Voltage-gated potassium channel KCNC3 (KCNC3), Homo sapiens

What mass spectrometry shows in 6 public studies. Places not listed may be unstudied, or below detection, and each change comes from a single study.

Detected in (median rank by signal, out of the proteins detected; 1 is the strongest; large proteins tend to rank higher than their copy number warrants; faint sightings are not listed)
• Purkinje cells; rank 1600 of 3400 (1 study)
• motor cortex; rank 2000 of 3000 (1 study)
• cerebellum; rank 2200 of 3700 (1 study)
• brain; rank 2300 of 3700 (2 studies, 1400 to 3200)

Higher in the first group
• human U251 glioblastoma cells under continuous temozolomide treatment; temozolomide for 6 days vs untreated: 2.2x (n=5)
• human U251 glioblastoma cells under continuous temozolomide treatment; temozolomide for 10 days vs untreated: 2.2x (n=5)